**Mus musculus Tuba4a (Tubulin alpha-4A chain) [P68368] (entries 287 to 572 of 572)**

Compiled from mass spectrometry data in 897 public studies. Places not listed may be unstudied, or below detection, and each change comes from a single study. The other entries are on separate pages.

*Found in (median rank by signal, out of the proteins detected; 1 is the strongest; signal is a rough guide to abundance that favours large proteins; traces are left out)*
  embryonic fibroblasts | #1500 of 4700 (23 studies, middle half 530 to 2300)
  testis | #1700 of 5900 (7 studies, 81 to 3400)
  spermatogonia | #1800 of 5900 (2 studies, 1300 to 2300)
  immortalized bone marrow-derived macrophages | #1700 of 4800 (2 studies, 1200 to 2100)
  TtT/GF cells | #1100 of 2000 (1 study)
  glomeruli | #2400 of 9700 (1 study)
  cecal contents (microbial community with Mus musculus) | #1100 of 1800 (1 study)
  lymph node T cells | #2100 of 7000 (1 study)
  osteoclasts | #1500 of 3400 (1 study)
  ileum | #1000 of 1600 (3 studies, 580 to 1500)
  peritoneal macrophages | #2200 of 6800 (1 study)
  primary myoblasts | #1700 of 4100 (1 study)
  pericytes | #1900 of 5000 (1 study)
  calvarial osteoblasts | #1900 of 4800 (1 study)
  skin fibroblasts | #2000 of 5400 (1 study)
  bone marrow-derived dendritic cells (Mus musculus with Murine coronavirus) | #1400 of 2600 (1 study)
  muscle satellite cells | #1400 of 2700 (1 study)
  lymph node fibroblastic reticular cells | #1500 of 2800 (1 study)
  ear dermis | #1300 of 2000 (1 study)
  neural stem cells | #2300 of 6000 (2 studies, 1100 to 3400)
  sperm | #2000 of 4600 (2 studies, 1400 to 2600)
  RAW264.7 cells (Mus musculus with Streptococcus suis) | #1500 of 2800 (1 study)
  liver sinusoidal endothelial cells | #2400 of 6500 (1 study)
  BV-2 cells | #2600 of 7100 (2 studies, 140 to 5100)
  N9 microglia | #2500 of 6300 (1 study)
  spermatocytes | #2700 of 7000 (1 study)
  pulmonary artery smooth muscle cells | #1500 of 2200 (1 study)
  ML-1 cells | #2700 of 7000 (1 study)
  E0771 cells | #2600 of 6000 (1 study)
  B16 cells | #2500 of 5600 (1 study)
  Neuro-2a cells | #2500 of 5200 (2 studies, 1100 to 3900)
  glomerular endothelial cells | #2300 of 4000 (1 study)
  LLC cells | #2700 of 5500 (1 study)
  NCU10K cells | #2200 of 3600 (1 study)
  granulosa cells | #2100 of 3200 (1 study)
  MH22a cells | #3000 of 6300 (1 study)
  alveolar type 2 cells | #2300 of 3700 (1 study)
  kidney glomerulus | #3600 of 8800 (1 study)
  retinal progenitor cells | #2700 of 4700 (1 study)
  cortical cultures (Mus musculus with Human alphaherpesvirus 1) | #2500 of 4100 (1 study)
  round spermatids | #3100 of 6100 (2 studies, 2500 to 3800)
  cortical cultures | #2600 of 4200 (1 study)
  spinal cord stem cell cultures | #4100 of 7700 (1 study)
  cortical astrocytes | #3900 of 6500 (1 study)
  neocortex | #3600 of 5100 (1 study)
  head | #3900 of 5800 (1 study)

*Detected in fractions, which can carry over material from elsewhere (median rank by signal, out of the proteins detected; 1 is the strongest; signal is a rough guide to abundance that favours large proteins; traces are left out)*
  cortical neurons, membranes | #1 of 1900 (1 study)
  brain and spinal cord, myelin | #2 of 4400 (1 study)
  hippocampus, soluble fraction | #2 of 1500 (1 study)
  cerebral cortex, cytosol | #6 of 8200 (1 study)
  hippocampus, cytosol | #7 of 7800 (1 study)
  E0771 LM2 cells, plasma membrane | #10 of 3300 (1 study)
  spinal cord, insoluble fraction | #12 of 3800 (1 study)
  striatum, synaptosomes | #18 of 7800 (1 study)
  brain endothelial cells, extracellular vesicles | #19 of 4900 (1 study)
  Melan-A cells, extracellular vesicles | #8 of 830 (1 study)
  striatum, extracellular vesicles | #8 of 790 (1 study)
  MIN6 cells, extracellular vesicles | #12 of 1100 (1 study)
  T cells, extracellular vesicles | #10 of 620 (1 study)
  prefrontal cortex, synaptic membranes | #23 of 3100 (1 study)
  C2C12 cells, cytoplasm | #37 of 6900 (1 study)
  hippocampus, synaptic membranes | #24 of 2900 (1 study)
  hippocampus, P2 membrane fraction | #27 of 2900 (1 study)
  67NR cells, extracellular vesicles | #12 of 510 (1 study)
  brain, myelin | #14 of 640 (5 studies, 11 to 150)
  hippocampus, plaque penumbra 2 | #12 of 440 (1 study)
  hepatic stellate cells, cytosol | #36 of 3100 (1 study)
  brain, amyloid plaques | #16 of 610 (1 study)
  brain, nucleus | #37 of 3100 (1 study)
  hippocampus, plaque penumbra 1 | #13 of 360 (1 study)
  RAW264.7 osteoclast-like cells, extracellular vesicles | #17 of 610 (1 study)
  cerebellum, synaptic membranes | #39 of 3000 (1 study)
  liver, extracellular matrix | #39 of 2800 (1 study)
  C2C12 cells, nucleus | #60 of 5800 (1 study)
  cultured cancer cell lines, extracellular vesicles | #31 of 1400 (1 study)
  brain, pericentric heterochromatin | #54 of 2800 (1 study)
  retina, membranes | #54 of 2600 (2 studies, 11 to 96)
  hippocampus, senile plaques | #17 of 250 (1 study)
  cerebral cortex, synaptic fraction | #47 of 1700 (1 study)
  hippocampus, synaptosomes | #82 of 3900 (6 studies, 12 to 700)
  bone marrow neutrophils, neutrophil extracellular traps | #100 of 4600 (1 study)
  brain, extracellular vesicles | #53 of 1300 (5 studies, 14 to 100)
  bone marrow neutrophils, neutrophil extracellular traps (Mus musculus with SFTS virus) | #110 of 4200 (1 study)
  C2C12 cells, extracellular vesicles | #42 of 540 (1 study)
  bone marrow, cytoplasm | #160 of 7300 (1 study)
  striatum synaptosomes, synaptosomes | #98 of 2500 (1 study)
  hepatic stellate cells, membranes | #120 of 3900 (1 study)
  small intestinal epithelial cells, cytosol | #140 of 4900 (1 study)
  liver, membranes | #120 of 3500 (1 study)
  B16-F1 cells, extracellular vesicles | #79 of 1500 (1 study)
  brain, synaptosomes | #91 of 1800 (1 study)
  heart, decellularized extracellular matrix | #110 of 2600 (1 study)
  cytotoxic T cells, extracellular vesicles | #85 of 1500 (1 study)
  liver, post-nuclear supernatant | #140 of 3800 (1 study)
  K7M2 cells, extracellular vesicles | #61 of 700 (1 study)
  mesothelial cells, cytosol | #160 of 4200 (1 study)
  skeletal muscle, cytosol | #97 of 1500 (1 study)
  brain, mitochondria | #120 of 2400 (3 studies, 23 to 160)
  B16-F1R2 cells, extracellular vesicles | #100 of 1500 (1 study)
  triceps brachii muscle, soluble fraction | #72 of 720 (1 study)
  cerebral cortex, synaptosomes | #220 of 6400 (2 studies, 7 to 420)
  B16-F10 cells, extracellular vesicles | #110 of 1400 (2 studies, 83 to 130)
  mesothelial cells, membranes | #220 of 6000 (1 study)
  macrophages, ribosomes | #110 of 1400 (1 study)
  retina outer nuclear layer, outer nuclear layer | #170 of 3200 (1 study)
  pancreatic ductal adenocarcinoma cells, integrin adhesion complexes | #66 of 420 (1 study)
  striatum, synaptic mitochondria | #100 of 1000 (1 study)
  MC3T3-E1 osteoblasts, extracellular vesicles | #84 of 650 (1 study)
  skeletal muscle, myofibrillar fraction | #110 of 1100 (1 study)
  striatum, synaptic membranes | #170 of 2700 (2 studies, 49 to 300)
  synaptosomes | #160 of 2300 (2 studies, 160 to 170)
  brain, ribosomes | #63 of 340 (1 study)
  pluripotent stem cells, chromatin | #290 of 5600 (1 study)
  inferior colliculus, synaptosome-enriched P2 fraction | #280 of 4700 (1 study)
  embryonic stem cells, chromatin | #320 of 6100 (2 studies, 250 to 400)
  prostate dorsolateral lobe, extracellular matrix | #150 of 1200 (1 study)
  induced regulatory T cells, cell surface | #210 of 2400 (1 study)
  bone marrow-derived macrophages, extracellular vesicles | #120 of 830 (1 study)
  mouse embryonic fibroblasts, extracellular vesicles | #85 of 380 (1 study)
  liver, cytoplasm | #380 of 6600 (1 study)
  retina photoreceptor segments, photoreceptor segments | #260 of 3000 (1 study)
  triceps brachii muscle, myofibrillar fraction | #100 of 460 (1 study)
  sciatic nerve, myelin | #150 of 1000 (1 study)
  lung, nuclear extract | #440 of 7400 (1 study)
  brain, synaptoneurosomes | #340 of 4300 (1 study)
  kidney, nuclear extract | #440 of 7200 (1 study)
  blood serum, depleted of abundant proteins | #150 of 760 (2 studies, 140 to 160)
  liver, nucleus | #280 of 2800 (1 study)
  lung, extracellular vesicles | #280 of 2600 (1 study)
  pancreas, extracellular matrix-enriched fraction | #200 of 1200 (1 study)
  pancreatic cancer cell lines, culture medium | #150 of 650 (1 study)
  small intestinal epithelial cells, membranes | #470 of 6400 (1 study)
  frontal cortex, synaptosomes | #330 of 3000 (1 study)
  heart, membranes | #380 of 3800 (2 studies, 130 to 640)
  gonadal white adipocytes, culture medium | #580 of 6900 (1 study)
  brain microvessels, microvascular fragments | #670 of 9100 (1 study)
  cortical neuron neurites, neurites | #480 of 4500 (1 study)
  stem cells, chromatin | #490 of 4300 (1 study)
  brain, membranes | #480 of 3900 (3 studies, 18 to 700)
  T-cell blasts, exosomes | #460 of 3500 (1 study)
  kidney tubular epithelial cells, mitochondria | #290 of 1400 (1 study)
  gastrocnemius muscle, soluble fraction | #550 of 4300 (1 study)
  cerebral cortex, synaptoneurosomes | #620 of 5500 (2 studies, 64 to 1200)
  forebrain excitatory neurons, nucleus | #400 of 2100 (1 study)
  cortical neuron soma, soma | #670 of 5800 (1 study)
  bone marrow, membranes | #820 of 8500 (1 study)
  hepatocytes, culture medium | #340 of 1400 (1 study)
  bone marrow c-Kit+ cells, culture medium | #300 of 1000 (1 study)
  liver, nuclear extract | #770 of 6500 (1 study)
  iKras PDAC cells, RNA-bound proteins (OOPS interface) | #490 of 2200 (1 study)
  hippocampus, FACS-sorted mossy fiber synaptosomes | #540 of 2400 (1 study)
  hippocampus, autophagic vesicles | #470 of 1800 (1 study)
  embryonic stem cells, nucleus | #660 of 3600 (2 studies, 600 to 730)
  T-cell blasts, T-cell immunological synaptosomes | #660 of 3300 (1 study)
  brain endothelial cells, culture medium | #520 of 2000 (1 study)
  iKras PDAC cells, OOPS organic phase | #600 of 2600 (1 study)
  RAW264.7 cells, phagosomes | #660 of 2800 (1 study)
  liver, pericentric heterochromatin | #610 of 2100 (1 study)
  heart left ventricle, soluble fraction | #810 of 3800 (1 study)
  bone marrow-derived dendritic cells, phagosomes | #630 of 2300 (1 study)
  embryonic stem cells, mitotic chromosomes | #770 of 3100 (1 study)
  tail tendon, soluble fraction | #760 of 2500 (1 study)
  liver, mitochondria | #810 of 2700 (1 study)
  embryonic stem cells, cytosol | #940 of 3300 (1 study)

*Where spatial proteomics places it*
  cytosol | E14TG2a cells, RAW264.7 cells

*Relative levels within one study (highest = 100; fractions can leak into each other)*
  brain 100, kidney 29, liver 20
  lung 100, spleen 52, kidney 30, thymus 29
  brain nucleus 100, brain pericentric heterochromatin 78, liver nucleus 14, liver pericentric heterochromatin 3
  cultured microglia 100, microglia 28, BV-2 cells 3
  cerebral cortex 100, hippocampus 75, cerebellum 39
  brain 100, kidney 29, liver 21
  brain 100, lung 28, spleen 26, bone marrow 21, down to small intestine 6
  dorsal spinal cord 100, sciatic nerve 73, paw skin 45, dorsal root ganglion 35
  fractions of 4T1 cells: large extracellular vesicles 100, small extracellular vesicles 72, blebbisomes 65, 2800 g pellet 39, down to motile vesicles 6

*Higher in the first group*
  K3 tauopathy model vs wild type, both vehicle-treated [left brain hemisphere (without cerebellum) of male mice]: 1.3-fold (n=4)
  LPS (48 h) vs unchallenged, wild type mice [bronchoalveolar lavage fluid of mice]: 3.5-fold
  Clpp knockout vs control, both with non-targeting siRNA [immortalized mouse embryonic fibroblasts]: 1.5-fold (n=3)
  Lonp1 siRNA knockdown (48 h) vs non-targeting siRNA [immortalized mouse embryonic fibroblasts]: 1.7-fold (n=3)
  Clpp knockout plus Lonp1 knockdown vs control [immortalized mouse embryonic fibroblasts]: 2.2-fold (n=3)
  Dmxl1 and Dmxl2 double knockout vs control sgRNA [conditioned Opti-MEM medium (secretome) of doxycycline-induced Cas9 mouse embryonic fibroblasts]: 2.6-fold (n=5)
  8 weeks high-fat diet vs 8 weeks regular chow [epididymal visceral white adipose tissue of mice]: 3.8-fold (n=5)
  4 weeks high-fat diet then 4 weeks chow vs 8 weeks regular chow [epididymal visceral white adipose tissue of mice]: 3.5-fold (n=5)
  medium from Atg7 knockout adipocytes vs medium from wild type adipocytes, both on high-fat diet [medium conditioned for 24 h by gonadal white adipose tissue adipocytes from high-fat-diet-fed mice]: 2.5-fold (n=4)
  day 4 neutrophils vs day 0 progenitors, control cells [neutrophils differentiated from mouse Hoxb8 cells for 4 days vs mouse Hoxb8 cell-derived progenitors, before differentiation]: 2.1-fold (n=3)
  LPS (24 h) vs untreated [immortalized mouse macrophages (wild type)]: 2.2-fold (n=3)
  ethanol vs untreated, in wild-type cells [mouse kidney medullary (KM) cells]: 1.8-fold (n=3)
  ethanol vs untreated, in Bbs4 knockout cells [mouse kidney medullary (KM) cells]: 1.9-fold (n=3)
  450 mOsm/l medium vs 350 mOsm/l control, both at 37 °C [quiescent primary lung fibroblasts from mice, grown to confluence in culture]: 1.5-fold (n=2)
  day 21 vs day 7 of osteogenic differentiation [matrix vesicles isolated from extracellular matrix of MC3T3-E1 mouse osteoblast cultures]: 1.6-fold (n=3)
  monocytic MDSC vs TAM [purified monocytic myeloid-derived suppressor cells differentiated ex vivo from bone marrow of C57BL/6 mice vs ex vivo differentiated bone marrow-derived myeloid cells of C57BL/6 mice cultured in B16F0-MCSF conditioned medium]: 4.2-fold (n=3)
  P0 vs E17 [neocortex lysate of CD-1 mice]: 2.6-fold (n=3)
  Mettl9 knockout vs wild type [neural stem cells differentiated in culture from mouse E14 embryonic stem cells]: 2.2-fold (n=3)
  postnatal day 5 vs day 2 [oocytes isolated from mouse ovaries]: 2.7-fold (n=6)
  postnatal day 15 vs day 10 [oocytes isolated from mouse ovaries]: 1.6-fold (n=6)
  round spermatids vs late diplotene spermatocytes [sorted male germ cells from mouse testis]: 1.9-fold (n=3)
  14-week-old vs 4-week-old females [sciatic nerve of C57BL/6J mice]: 1.7-fold (n=3)
  homozygous R349P desmin knock-in vs wild type, type IIa fibers [laser-microdissected type IIa fibers of soleus and tibialis anterior muscle from mice]: 2-fold (n=3)

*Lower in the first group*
  trametinib plus nintedanib (3 days) vs untreated [secreted proteins in concentrated culture supernatant of mouse 9091 pancreatic cancer cells]: 1.7-fold (n=3)
  trametinib plus nintedanib (7 days) vs untreated [secreted proteins in concentrated culture supernatant of mouse 9091 pancreatic cancer cells]: 2.1-fold (n=3)
  anti-CD40 (40 h) vs naive [B cells purified from lymph nodes of adult C57BL/6 mice]: 1.5-fold (n=3)
  anti-CD40 + IL-4 (40 h) vs naive [B cells purified from lymph nodes of adult C57BL/6 mice]: 3.4-fold (n=3)
  anti-IgM (40 h) vs naive [B cells purified from lymph nodes of adult C57BL/6 mice]: 1.8-fold (n=3)
  anti-IgM + anti-CD40 (40 h) vs naive [B cells purified from lymph nodes of adult C57BL/6 mice]: 1.8-fold (n=3); this study has 2 more such comparisons
  blastocyst vs full-grown oocyte [blastocysts from C57BL/6J female x PWK/PhJ male mice, cultured in vitro from 8-cell embryos vs full-grown oocytes of C57BL/6J female mice]: 1.9-fold (n=2)
  5 days after Trypanosoma brucei brucei infection vs before infection, in control Black mice [blood plasma of C57BL/6 (Black) mice]: 4.5-fold (n=4)
  5 days after Trypanosoma brucei brucei infection vs before infection, in haptoglobin-knockout mice [blood plasma of haptoglobin-knockout mice]: 3-fold (n=4)
  Zbed6 knockout vs wild type [C2C12 mouse myoblast cells]: 1.6-fold
  sorafenib vs DMSO [C2C12 mouse myotubes]: 2.2-fold (n=3)
  CD3/CD28 activation for 48 h vs non-stimulated, empty vector [primary CD4+ T cells from mice transduced with an empty vector]: 1.5-fold (n=4)
  neonatal vs normal-hearing adult [cochleae of male BALB/c mice vs cochleae of adult male BALB/c mice]: 9.2-fold (n=3)
  wild-type C. rodentium-attached cells (6 dpi) vs uninfected [EpCAM+ colonic epithelial cells sorted from distal colon of C57BL/6 mice]: 3.1-fold (n=3)
  CRM12 C. rodentium-attached cells (6 dpi) vs uninfected [EpCAM+ colonic epithelial cells sorted from distal colon of C57BL/6 mice]: 2.6-fold (n=3)
  C. rodentium-attached vs non-attached cells, CRM12 infection at 6 dpi [EpCAM+ colonic epithelial cells sorted from distal colon of C57BL/6 mice]: 1.3-fold (n=3)
  EGF + bFGF vs bFGF alone (10-day culture) [astrocytes cultured from postnatal cerebral cortex of C57BL/6J mice]: 1.6-fold (n=4)
  ZNG1 mutant vs wild type, both with Beng50 [cultured mouse cells with mutant ZNG1 vs cultured mouse cells with wild-type ZNG1]: 1.5-fold (n=4)
  CLPP siRNA vs non-targeting control siRNA [mouse embryonic fibroblasts]: 1.5-fold (n=4)
  serum/LIF steady state vs 2iL ground state [mouse E14Tg2a embryonic stem cells]: 1.8-fold (n=3)
  epiblast-like stem cells (72 h) vs 2iL ground state [mouse E14Tg2a embryonic stem cells]: 2.2-fold (n=3)
  2iL to serum/LIF for 1 day vs 2iL [mouse E14Tg2a embryonic stem cells]: 1.6-fold (n=3)
  2iL to serum/LIF for 3 days vs 2iL [mouse E14Tg2a embryonic stem cells]: 2-fold (n=3); this study has 2 more such comparisons
  96 h vs 0 h [mouse embryonic stem cell-derived gastruloids]: 1.6-fold (n=3)
  120 h vs 0 h [mouse embryonic stem cell-derived gastruloids]: 2.8-fold (n=3)
  Bud23 knockout (Mck-Cre) vs Cre-negative littermate control [hearts of 26-day-old Bud23 fl/fl mice]: 1.7-fold (n=3)
  heterozygous Chchd10 mutant knock-in vs wild type [heart tissue of mice]: 1.4-fold (n=4)
  wild-type Citrobacter rodentium infection vs uninfected [intestinal epithelial cells isolated from the colon of mice]: 1.5-fold (n=2)
  differentiated enterocyte-like state (Wnt inhibition with IWP-2) vs crypt-like state (Wnt stimulation with CHIR99021) [mini-gut organoids grown from mouse Lgr5+ intestinal stem cells in Matrigel]: 2.3-fold (n=3)
  differentiated (Wnt inhibition, IWP-2) vs crypt-like (Wnt stimulation, CHIR99021) [mini-gut organoids grown in Matrigel from mouse Lgr5+ intestinal stem cells]: 2.5-fold (n=3)
  Coxiella burnetii infection vs uninfected [extracellular vesicles from J774 mouse macrophage cultures]: 1.7-fold
  unilateral ureteral obstruction vs sham operation [kidney of adult mice]: 3.2-fold (n=5)
  AML1-ETO-driven vs MLL-AF9-driven leukemia [leukemia stem cell-enriched GFP+Kit+ bone marrow cells from mice transplanted with LSK cells transduced with an oncogene]: 3-fold (n=4)
  CCl4 vs olive oil control [liver of male C57BL/6 mice]: 1.4-fold (n=3)
  advanced NASH (fibrotic) vs normal [liver of mice]: 1.5-fold (n=8)
  bleomycin (21 days) vs PBS, in wild type [lung of adult C57BL/6J mice]: 1.3-fold (n=3)
  lorlatinib vs DMSO [mouse lung tumor-derived cells expressing Eml4-Alk variant 1]: 2.3-fold (n=4)
  lean-mouse adipocyte EVs (ultracentrifugation) vs vehicle [SILAC heavy-labelled mouse MIN6 insulinoma cells]: 1.7-fold (n=4)
  4F mini-oocytes (day 21) vs in vivo fully grown oocytes [oocyte-like cells (mini-oocytes) induced in culture from mouse embryonic stem cells vs fully grown oocytes collected from ovaries of mice]: 2.2-fold (n=3)
  8F mini-oocytes (day 21) vs in vivo fully grown oocytes [oocyte-like cells (mini-oocytes) induced in culture from mouse embryonic stem cells vs fully grown oocytes collected from ovaries of mice]: 1.9-fold (n=3)
  valinomycin vs vehicle [mouse NIH-3T3 fibroblasts]: 1.5-fold (n=3)
  Padi6 homozygous knockout vs Padi6 heterozygous [germinal vesicle oocytes of Padi6 mutant mice]: 2-fold (n=3)
  Pkp2 conditional knockout vs control [right ventricle of mice]: 1.3-fold (n=5)
  spared nerve injury vs sham surgery, 14 days after [sciatic nerve of 4-week-old male mice]: 2.2-fold (n=6)
  low-pain neuromas vs uninjured intact nerves [sciatic nerve tissue of adult mice]: 1.5-fold (n=6)
  high-pain neuromas vs uninjured intact nerves [sciatic nerve tissue of adult mice]: 1.5-fold (n=6)
  old vs young [back skin of mice]: 1.6-fold (n=4)
  spinal cord injury (7 days) vs sham [spinal cord of mice]: 3.1-fold (n=3)
  glutamatergic neuron-specific Fbxo7 knockout vs wild type [synaptic membrane fraction from striatum of mice]: 1.6-fold (n=3)
  human aromatase overexpression (AROM+) vs wild type [testis of 11-month-old male mice]: 1.6-fold (n=3)
  high-fat diet in low responders vs control diet [visceral white adipose tissue of adult male C57BL/6 mice]: 1.5-fold (n=6)

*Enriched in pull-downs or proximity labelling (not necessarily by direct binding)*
  anti-gephyrin antibody 3B11 pull-down vs control IgG pull-down [pull-downs with anti-gephyrin or control binders from cortex and hippocampus lysates of adult C57BL/6J mice vs pull-downs with control IgG from cortex and hippocampus lysates of adult C57BL/6J mice]: 4.3-fold (n=3, technical repeats)
  CD5-OST pull-down vs wild-type control pull-down, not stimulated [Strep-Tactin pull-downs from short-term expanded primary CD4+ T cells of mice]: 3.7-fold (n=3)
  CD5-OST pull-down vs wild-type control pull-down, anti-CD3 and anti-CD4 stimulation for 30 s [Strep-Tactin pull-downs from short-term expanded primary CD4+ T cells of mice]: 4.1-fold (n=3)
  CD5-OST pull-down vs wild-type control pull-down, anti-CD3 and anti-CD4 stimulation for 300 s [Strep-Tactin pull-downs from short-term expanded primary CD4+ T cells of mice]: 2-fold (n=3)
  CD2-OST pull-down vs untagged wild-type control, non-stimulated [Strep-Tactin pull-downs from primary CD4+ T cells of mice]: 2.7-fold (n=3)
  TBK1 pull-down vs GFP alone [affinity pull-downs from cultured mouse cells]: 4.5-fold (n=8)
  TUBA4A pull-down vs GFP alone [affinity pull-downs from cultured mouse cells]: 1200-fold (n=8)
  ATG7(2) pull-down vs empty vector pull-down [anti-FLAG pull-downs from Atg7 knockout mouse embryonic fibroblasts]: 17-fold (n=3)
  GST-Zfp697 pull-down vs GST alone [GST pull-downs from nuclear extracts of livers of adult male C57BL/6N mice]: 2.7-fold (n=3)
  anti-Z-AAT immunoprecipitation in PiZ mice vs in wild-type mice [anti-human alpha-1 antitrypsin immunoprecipitates from livers of male C57BL/6J mice]: quantified only in AAT IP PiZ (n=4)
  APEX2 labeling vs APEX2-negative control [streptavidin pull-downs from medial forebrain bundle of adult mice with APEX2 expressed in dopaminergic neurons]: 4.4-fold (n=4)
  Advillin-Cre TurboID vs Cre-negative control, both given biotin water [streptavidin pull-downs from plantar paw skin of adult mice fed biotin water]: 13-fold (n=9)
  APEX2 labeling vs APEX2-negative control [streptavidin pull-downs from ventral midbrain of adult mice with APEX2 expressed in dopaminergic neurons]: 10-fold (n=4)

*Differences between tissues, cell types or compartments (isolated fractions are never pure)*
  big EVs vs small EVs [Mus musculus 4T1 cells]: 3.6-fold higher (n=3)
  MoVes vs small EVs [extracellular vesicles from mouse 4T1 breast cancer cells]: 9.8-fold lower (n=3)
  MoVes vs large EVs [extracellular vesicles from mouse 4T1 breast cancer cells]: 17-fold lower (n=3)
  isolated brain endothelial cells vs full brain tissue [Mus musculus]: 19-fold lower (n=4)
  GFP-positive interneurons vs GFP-negative cells, both from sham mice [Mus musculus]: 2.8-fold lower (n=6)
  GFP-positive interneurons vs GFP-negative cells, both sham [Mus musculus]: 2.4-fold lower (n=6)
  dorsal spinal cord vs dorsal root ganglia [Mus musculus]: 2.8-fold higher (n=6)
  BFP-positive vs reporter-negative cells [FACS-sorted cells from mouse embryonic stem cell-derived gastruloids]: 3.2-fold higher (n=3)
  crypt region (Paneth cell-enriched) vs smooth muscle [laser-capture microdissected regions of mouse small intestine]: 1.7-fold higher (n=3)
  kidney vs brain [Mus musculus]: 3.5-fold lower (n=2)
  kidney vs liver, ZT4 [Mus musculus nuclear extract]: 1.9-fold higher (n=3)
  kidney vs liver, ZT7 [Mus musculus nuclear extract]: 1.7-fold higher (n=3)
  kidney vs liver, ZT10 [Mus musculus nuclear extract]: 1.6-fold higher (n=3)
  liver vs brain [Mus musculus]: 4.9-fold lower (n=2)
  liver vs brain [Mus musculus]: 4.7-fold lower (n=2)
  lung vs kidney [Mus musculus]: 2.9-fold higher (n=3)
  lung vs liver [Mus musculus membranes]: 2.3-fold lower (n=3)
  sorted mast cells vs total peritoneal exudate cells [Mus musculus]: 2.4-fold lower (n=6)
  podocytes vs endothelial cells [Mus musculus]: 1.6-fold lower (n=5)
  TIS vs parental cell lysate [Mus musculus T-cell blasts]: 2.7-fold lower (n=3)
  exosomes vs parental cell lysate [Mus musculus T-cell blasts]: 9.3-fold lower (n=3)
  TIS vs parental cell lysate [Mus musculus T-cell blasts]: 7.9-fold lower (n=3)
  thymus vs spleen [Mus musculus]: 2-fold lower (n=3)

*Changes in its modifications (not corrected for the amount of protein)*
  S340 phosphorylation (P68368): human ULK1 re-expression vs vector control, both starved in HBSS [ULK1/ULK2 double knockout mouse embryonic fibroblasts]: 2.7-fold higher (n=5)